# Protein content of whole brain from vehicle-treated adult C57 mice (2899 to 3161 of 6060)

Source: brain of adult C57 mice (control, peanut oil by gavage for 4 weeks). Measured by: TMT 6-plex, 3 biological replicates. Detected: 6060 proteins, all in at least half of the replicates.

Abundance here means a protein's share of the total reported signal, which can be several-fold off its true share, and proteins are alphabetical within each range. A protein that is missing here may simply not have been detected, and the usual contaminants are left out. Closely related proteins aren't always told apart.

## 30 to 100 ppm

| gene | accession | description |
| --- | --- | --- |
| Abca5 | Q8K448 | Cholesterol transporter ABCA5 |
| Abcd2 | Q61285 | ATP-binding cassette sub-family D member 2 |
| Abcf3 | Q8K268 | ATP-binding cassette sub-family F member 3 |
| Actc1/Acta1/Acta2/… | P68033 | Actin, alpha cardiac muscle 1 |
| Adck1 | Q9D0L4 | AarF domain-containing protein kinase 1 |
| Adcy1 | O88444 | Adenylate cyclase type 1 |
| Adcy2 | Q80TL1 | Adenylate cyclase type 2 |
| Adhfe1 | Q8R0N6 | Hydroxyacid-oxoacid transhydrogenase, mitochondrial |
| Afg1l | Q3V384 | AFG1-like ATPase |
| Akt1 | P31750 | RAC-alpha serine/threonine-protein kinase |
| Aktip | Q64362 | AKT-interacting protein |
| Alad | P10518 | Delta-aminolevulinic acid dehydratase |
| Ap1s1 | P61967 | AP-1 complex subunit sigma-1A |
| Ap3s2 | Q8BSZ2 | AP-3 complex subunit sigma-2 |
| Arih2 | Q9Z1K6 | E3 ubiquitin-protein ligase ARIH2 |
| Arl6 | O88848 | ADP-ribosylation factor-like protein 6 |
| Arsa | P50428 | Arylsulfatase A |
| Asic1 | Q6NXK8 | Acid-sensing ion channel 1 |
| Ate1 | Q9Z2A5 | Arginyl-tRNA--protein transferase 1 |
| Atg4b | Q8BGE6 | Cysteine protease ATG4B |
| Atox1 | O08997 | Copper transport protein ATOX1 |
| Atp13a1 | Q9EPE9 | Endoplasmic reticulum transmembrane helix translocase |
| Atp5mg | Q9CPQ8 | ATP synthase F(0) complex subunit g, mitochondrial |
| Atp6v1g1 | Q9CR51 | V-type proton ATPase subunit G 1 |
| Bcas2 | Q9D287 | Pre-mRNA-splicing factor SPF27 |
| Bola1 | Q9D8S9 | BolA-like protein 1 |
| Brox | Q8K2Q7 | BRO1 domain-containing protein BROX |
| Cbs | Q91WT9 | Cystathionine beta-synthase |
| Cbx1 | P83917 | Chromobox protein homolog 1 |
| Cd200 | O54901 | OX-2 membrane glycoprotein |
| Cetn2 | Q9R1K9 | Centrin-2 |
| Cfap418 | Q3UJP5 | Cilia- and flagella-associated protein 418 |
| Chmp2b | Q8BJF9 | Charged multivesicular body protein 2b |
| Clcn6 | O35454 | H(+)/Cl(-) exchange transporter 6 |
| Clic4 | Q9QYB1 | Chloride intracellular channel protein 4 |
| Cmbl | Q8R1G2 | Carboxymethylenebutenolidase homolog |
| Cnot9 | Q9JKY0 | CCR4-NOT transcription complex subunit 9 |
| Cnr1 | P47746 | Cannabinoid receptor 1 |
| Cntn4 | Q69Z26 | Contactin-4 |
| Cog4 | Q8R1U1 | Conserved oligomeric Golgi complex subunit 4 |
| Comtd1 | Q8BIG7 | Catechol O-methyltransferase domain-containing protein 1 |
| Cpeb3 | Q7TN99 | Cytoplasmic polyadenylation element-binding protein 3 |
| Cplx3 | Q8R1B5 | Complexin-3 |
| Cpne3 | Q8BT60 | Copine-3 |
| Cpne7 | Q0VE82 | Copine-7 |
| Cpsf6 | Q6NVF9 | Cleavage and polyadenylation specificity factor subunit 6 |
| Cpsf7 | Q8BTV2 | Cleavage and polyadenylation specificity factor subunit 7 |
| Cracd | Q5PR69 | Capping protein-inhibiting regulator of actin dynamics |
| Ctsl | P06797 | Procathepsin L |
| Ctsz | Q9WUU7 | Cathepsin Z |
| Cyb5a | P56395 | Cytochrome b5 |
| Dab1 | P97318 | Disabled homolog 1 |
| Dgke | Q9R1C6 | Diacylglycerol kinase epsilon |
| Dkc1 | Q9ESX5 | H/ACA ribonucleoprotein complex subunit DKC1 |
| Dnajb12 | Q9QYI4 | DnaJ homolog subfamily B member 12 |
| Dnajb14 | Q149L6 | DnaJ homolog subfamily B member 14 |
| Dnajc10 | Q9DC23 | DnaJ homolog subfamily C member 10 |
| Dr1 | Q91WV0 | Protein Dr1 |
| Drg1 | P32233 | Developmentally-regulated GTP-binding protein 1 |
| Dym | Q8CHY3 | Dymeclin |
| Efnb3 | O35393 | Ephrin-B3 |
| Eif2b1 | Q99LC8 | Translation initiation factor eIF2B subunit alpha |
| Eif3k | Q9DBZ5 | Eukaryotic translation initiation factor 3 subunit K |
| Elp3 | Q9CZX0 | Elongator complex protein 3 |
| Emb | P21995 | Embigin |
| Enah | Q03173 | Protein enabled homolog |
| Epha7 | Q61772 | Ephrin type-A receptor 7 |
| Ephb3 | P54754 | Ephrin type-B receptor 3 |
| Ethe1 | Q9DCM0 | Persulfide dioxygenase ETHE1, mitochondrial |
| Ewsr1 | Q61545 | RNA-binding protein EWS |
| Faf1 | P54731 | FAS-associated factor 1 |
| Fam131b | Q3TY60 | Protein FAM131B |
| Fam171a2 | A2A699 | Protein FAM171A2 |
| Fbxo3 | Q9DC63 | F-box only protein 3 |
| Fdps | Q920E5 | Farnesyl pyrophosphate synthase |
| Fibp | Q9JI19 | Acidic fibroblast growth factor intracellular-binding protein |
| Foxk1 | P42128 | Forkhead box protein K1 |
| Gabarapl2 | P60521 | Gamma-aminobutyric acid receptor-associated protein-like 2 |
| Get4 | Q9D1H7 | Golgi to ER traffic protein 4 homolog |
| Gfpt1 | P47856 | Glutamine--fructose-6-phosphate aminotransferase [isomerizing] 1 |
| Gigyf2 | Q6Y7W8 | GRB10-interacting GYF protein 2 |
| Gna12 | P27600 | Guanine nucleotide-binding protein subunit alpha-12 |
| Golm2 | Q6P2L7 | Protein GOLM2 |
| Gprasp1 | Q5U4C1 | G-protein coupled receptor-associated sorting protein 1 |
| Gria4 | Q9Z2W8 | Glutamate receptor 4 |
| Grik2 | P39087 | Glutamate receptor ionotropic, kainate 2 |
| Grk6 | O70293 | G protein-coupled receptor kinase 6 |
| Hcn1 | O88704 | Potassium/sodium hyperpolarization-activated cyclic nucleotide-gated channel 1 |
| Hdac11 | Q91WA3 | Histone deacetylase 11 |
| Hdac2 | P70288 | Histone deacetylase 2 |
| Hdac4 | Q6NZM9 | Histone deacetylase 4 |
| Hecw1 | Q8K4P8 | E3 ubiquitin-protein ligase HECW1 |
| Hid1 | Q8R1F6 | Protein HID1 |
| Hmgn2 | P09602 | Non-histone chromosomal protein HMG-17 |
| Homer2 | Q9QWW1 | Homer protein homolog 2 |
| Igsf21 | Q7TNR6 | Immunoglobulin superfamily member 21 |
| Ik | Q9Z1M8 | Protein Red |
| Ikbkg | O88522 | NF-kappa-B essential modulator |
| Inpp5b | Q8K337 | Type II inositol 1,4,5-trisphosphate 5-phosphatase |
| Inpp5f | Q8CDA1 | Phosphatidylinositide phosphatase SAC2 |
| Ipo11 | Q8K2V6 | Importin-11 |
| Islr2 | Q5RKR3 | Immunoglobulin superfamily containing leucine-rich repeat protein 2 |
| Kcna4 | Q61423 | Potassium voltage-gated channel subfamily A member 4 |
| Kcnb1 | Q03717 | Potassium voltage-gated channel subfamily B member 1 |
| Kcnq2 | Q9Z351 | Potassium voltage-gated channel subfamily KQT member 2 |
| Kctd4 | Q9D7X1 | BTB/POZ domain-containing protein KCTD4 |
| Kgd4 | Q9CQX8 | Alpha-ketoglutarate dehydrogenase component 4 |
| Kit | P05532 | Mast/stem cell growth factor receptor Kit |
| Kpna3 | O35344 | Importin subunit alpha-4 |
| Lbr | Q3U9G9 | Delta(14)-sterol reductase LBR |
| Lclat1 | Q3UN02 | Lysocardiolipin acyltransferase 1 |
| Lims1 | Q99JW4 | LIM and senescent cell antigen-like-containing domain protein 1 |
| Lin7b | O88951 | Protein lin-7 homolog B |
| Lman2 | Q9DBH5 | Vesicular integral-membrane protein VIP36 |
| Lrrfip2 | Q91WK0 | Leucine-rich repeat flightless-interacting protein 2 |
| Lyrm4 | Q8K215 | LYR motif-containing protein 4 |
| Maea | Q4VC33 | E3 ubiquitin-protein transferase MAEA |
| Man2c1 | Q91W89 | Alpha-mannosidase 2C1 |
| Map4k3 | Q99JP0 | Mitogen-activated protein kinase kinase kinase kinase 3 |
| Marcksl1 | P28667 | MARCKS-related protein |
| Mat2b | Q99LB6 | Methionine adenosyltransferase 2 subunit beta |
| Mcrip1 | Q3UGS4 | Mapk-regulated corepressor-interacting protein 1 |
| Mesd | Q9ERE7 | LRP chaperone MESD |
| Mgst3 | Q9CPU4 | Glutathione S-transferase 3, mitochondrial |
| Mrps15 | Q9DC71 | Small ribosomal subunit protein uS15m |
| Mrps35 | Q8BJZ4 | Small ribosomal subunit protein mS35 |
| Mrps5 | Q99N87 | Small ribosomal subunit protein uS5m |
| Mrrf | Q9D6S7 | Ribosome-recycling factor, mitochondrial |
| Mtfp1 | Q9CRB8 | Mitochondrial fission process protein 1 |
| Mtfr1l | Q9CWE0 | Mitochondrial fission regulator 1-like |
| Mtrex | Q9CZU3 | Exosome RNA helicase MTR4 |
| Myg1 | Q9JK81 | MYG1 exonuclease |
| Myo1b | P46735 | Unconventional myosin-Ib |
| Myo9a | Q8C170 | Unconventional myosin-IXa |
| Naa10 | Q9QY36 | N-alpha-acetyltransferase 10 |
| Naga | Q9QWR8 | Alpha-N-acetylgalactosaminidase |
| Nagk | Q9QZ08 | N-acetyl-D-glucosamine kinase |
| Ndufaf5 | A2APY7 | Arginine-hydroxylase NDUFAF5, mitochondrial |
| Ndufb4 | Q9CQC7 | NADH dehydrogenase [ubiquinone] 1 beta subcomplex subunit 4 |
| Ndufs4 | Q9CXZ1 | NADH dehydrogenase [ubiquinone] iron-sulfur protein 4, mitochondrial |
| Nell2 | Q61220 | Protein kinase C-binding protein NELL2 |
| Nenf | Q9CQ45 | Neudesin |
| Niban2 | Q8R1F1 | Protein Niban 2 |
| Nif3l1 | Q9EQ80 | NIF3-like protein 1 |
| Nlgn4l | B0F2B4 | Neuroligin 4-like |
| Nlrx1 | Q3TL44 | NLR family member X1 |
| Nme7 | Q9QXL8 | Nucleoside diphosphate kinase homolog 7 |
| Nolc1 | E9Q5C9 | Nucleolar and coiled-body phosphoprotein 1 |
| Nrp1 | P97333 | Neuropilin-1 |
| Nub1 | P54729 | NEDD8 ultimate buster 1 |
| Nup214 | Q80U93 | Nuclear pore complex protein Nup214 |
| Nxf1 | Q99JX7 | Nuclear RNA export factor 1 |
| Odr4 | Q4PJX1 | Protein odr-4 homolog |
| Oxnad1 | Q8VE38 | Oxidoreductase NAD-binding domain-containing protein 1 |
| Oxsr1 | Q6P9R2 | Serine/threonine-protein kinase OSR1 |
| Pacs2 | Q3V3Q7 | Phosphofurin acidic cluster sorting protein 2 |
| Palmd | Q9JHU2 | Palmdelphin |
| Pcnp | Q6P8I4 | PEST proteolytic signal-containing nuclear protein |
| Pde12 | Q3TIU4 | 2',5'-phosphodiesterase 12 |
| Pdzd8 | B9EJ80 | PDZ domain-containing protein 8 |
| Pef1 | Q8BFY6 | Peflin |
| Phkb | Q7TSH2 | Phosphorylase b kinase regulatory subunit beta |
| Plcb3 | P51432 | 1-phosphatidylinositol 4,5-bisphosphate phosphodiesterase beta-3 |
| Pld3 | O35405 | 5'-3' exonuclease PLD3 |
| Plrg1 | Q922V4 | Pleiotropic regulator 1 |
| Pnpo | Q91XF0 | Pyridoxine-5'-phosphate oxidase |
| Ppp2r5a | Q6PD03 | Serine/threonine-protein phosphatase 2A 56 kDa regulatory subunit alpha isoform |
| Ppp4r3a | Q6P2K6 | Serine/threonine-protein phosphatase 4 regulatory subunit 3A |
| Ppp6r1 | Q7TSI3 | Serine/threonine-protein phosphatase 6 regulatory subunit 1 |
| Preb | Q9WUQ2 | Guanine nucleotide-exchange factor SEC12 |
| Prkci | Q62074 | Protein kinase C iota type |
| Prpf3 | Q922U1 | U4/U6 small nuclear ribonucleoprotein Prp3 |
| Prpf40a | Q9R1C7 | Pre-mRNA-processing factor 40 homolog A |
| Psd2 | Q6P1I6 | PH and SEC7 domain-containing protein 2 |
| Psmd7 | P26516 | 26S proteasome non-ATPase regulatory subunit 7 |
| Psme3ip1 | Q91WE2 | PSME3-interacting protein |
| Psmg1 | Q9JK23 | Proteasome assembly chaperone 1 |
| Ptbp1 | P17225 | Polypyrimidine tract-binding protein 1 |
| Ptprg | Q05909 | Receptor-type tyrosine-protein phosphatase gamma |
| Q3TQI7 | Q3TQI7 | Splicing factor C9orf78 homolog |
| Qki | Q9QYS9 | KH domain-containing RNA-binding protein QKI |
| Rab30 | Q923S9 | Ras-related protein Rab-30 |
| Rab33a | P97950 | Ras-related protein Rab-33A |
| Rab4b | Q91ZR1 | Ras-related protein Rab-4B |
| Rabggtb | P53612 | Geranylgeranyl transferase type-2 subunit beta |
| Ralb | Q9JIW9 | Ras-related protein Ral-B |
| Rbm10 | Q99KG3 | RNA-binding protein 10 |
| Rbm12 | Q8R4X3 | RNA-binding protein 12 |
| Rbm26 | Q6NZN0 | RNA-binding protein 26 |
| Rbm8a | Q9CWZ3 | RNA-binding protein 8A |
| Rdh11 | Q9QYF1 | Retinol dehydrogenase 11 |
| Reep1 | Q8BGH4 | Receptor expression-enhancing protein 1 |
| Rheb | Q921J2 | GTP-binding protein Rheb |
| Rp2 | Q9EPK2 | Protein XRP2 |
| Rpa1 | Q8VEE4 | Replication protein A 70 kDa DNA-binding subunit |
| Rpl27a | P14115 | Large ribosomal subunit protein uL15 |
| Rpl32 | P62911 | Large ribosomal subunit protein eL32 |
| Rpl9 | P51410 | Large ribosomal subunit protein uL6 |
| Rprd2 | Q6NXI6 | Regulation of nuclear pre-mRNA domain-containing protein 2 |
| Rps16 | P14131 | Small ribosomal subunit protein uS9 |
| Rps20 | P60867 | Small ribosomal subunit protein uS10 |
| Rras | P10833 | Ras-related protein R-Ras |
| Rsu1 | Q01730 | Ras suppressor protein 1 |
| Rtf1 | A2AQ19 | RNA polymerase-associated protein RTF1 homolog |
| Sar1b | Q9CQC9 | Small COPII coat GTPase SAR1B |
| Scamp4 | Q9JKV5 | Secretory carrier-associated membrane protein 4 |
| Scn1b | P97952 | Sodium channel regulatory subunit beta-1 |
| Scn8a | Q9WTU3 | Sodium channel protein type 8 subunit alpha |
| Sdc4 | O35988 | Syndecan-4 |
| Sdf2 | Q9DCT5 | Stromal cell-derived factor 2 |
| Sec61g | P60060 | Protein transport protein Sec61 subunit gamma |
| Sec62 | Q8BU14 | Translocation protein SEC62 |
| Selenof | Q9ERR7 | Selenoprotein F |
| Sema4b | Q62179 | Semaphorin-4B |
| Sema4d | O09126 | Semaphorin-4D |
| Sepsecs | Q6P6M7 | O-phosphoseryl-tRNA(Sec) selenium transferase |
| Sf3a2 | Q62203 | Splicing factor 3A subunit 2 |
| Sf3b6 | P59708 | Splicing factor 3B subunit 6 |
| Sgpl1 | Q8R0X7 | Sphingosine-1-phosphate lyase 1 |
| Sh2b1 | Q91ZM2 | SH2B adapter protein 1 |
| Shc3 | Q61120 | SHC-transforming protein 3 |
| Sirt5 | Q8K2C6 | NAD-dependent protein deacylase sirtuin-5, mitochondrial |
| Slc13a5 | Q67BT3 | Na(+)/citrate cotransporter |
| Slc16a1 | P53986 | Monocarboxylate transporter 1 |
| Slc1a6 | O35544 | Excitatory amino acid transporter 4 |
| Slc25a51 | Q5HZI9 | Mitochondrial nicotinamide adenine dinucleotide transporter SLC25A51 |
| Slc6a3 | Q61327 | Sodium-dependent dopamine transporter |
| Snrpf | P62307 | Small nuclear ribonucleoprotein F |
| Snx16 | Q8C080 | Sorting nexin-16 |
| Sqor | Q9R112 | Sulfide:quinone oxidoreductase, mitochondrial |
| Src | P05480 | Proto-oncogene tyrosine-protein kinase Src |
| Srpra | Q9DBG7 | Signal recognition particle receptor subunit alpha |
| Stat1 | P42225 | Signal transducer and activator of transcription 1 |
| Stat3 | P42227 | Signal transducer and activator of transcription 3 |
| Sv2c | Q69ZS6 | Synaptic vesicle glycoprotein 2C |
| Synm | Q70IV5 | Synemin |
| Syt17 | Q920M7 | Synaptotagmin-17 |
| Tamm41 | Q3TUH1 | Phosphatidate cytidylyltransferase, mitochondrial |
| Tbc1d17 | Q8BYH7 | TBC1 domain family member 17 |
| Tbc1d9b | Q5SVR0 | TBC1 domain family member 9B |
| Tbck | Q8BM85 | TBC domain-containing protein kinase-like protein |
| Tcof1 | O08784 | Treacle protein |
| Tenm1 | Q9WTS4 | Teneurin-1 |
| Tor1aip1 | Q921T2 | Torsin-1A-interacting protein 1 |
| Trip12 | G5E870 | E3 ubiquitin-protein ligase TRIP12 |
| Ttc19 | Q8CC21 | Tetratricopeptide repeat protein 19, mitochondrial |
| Ttc9 | Q3V038 | Tetratricopeptide repeat protein 9A |
| Tubgcp3 | P58854 | Gamma-tubulin complex component 3 |
| Txlna | Q6PAM1 | Alpha-taxilin |
| Txndc5 | Q91W90 | Thioredoxin domain-containing protein 5 |
| Txndc9 | Q9CQ79 | Thioredoxin domain-containing protein 9 |
| Ubp1 | Q811S7 | Upstream-binding protein 1 |
| Umps | P13439 | Uridine 5'-monophosphate synthase |
| Usp46 | P62069 | Ubiquitin carboxyl-terminal hydrolase 46 |
| Vps39 | Q8R5L3 | Vam6/Vps39-like protein |
| Vti1a | O89116 | Vesicle transport through interaction with t-SNAREs homolog 1A |
| Vwf | Q8CIZ8 | von Willebrand factor |
| Wdr26 | Q8C6G8 | WD repeat-containing protein 26 |
| Wdr54 | Q9R0D8 | WD repeat-containing protein 54 |
| Wdr91 | Q7TMQ7 | WD repeat-containing protein 91 |
| Yme1l1 | O88967 | ATP-dependent zinc metalloprotease YME1L1 |
| Zdhhc17 | Q80TN5 | Palmitoyltransferase ZDHHC17 |
| Zranb2 | Q9R020 | Zinc finger Ran-binding domain-containing protein 2 |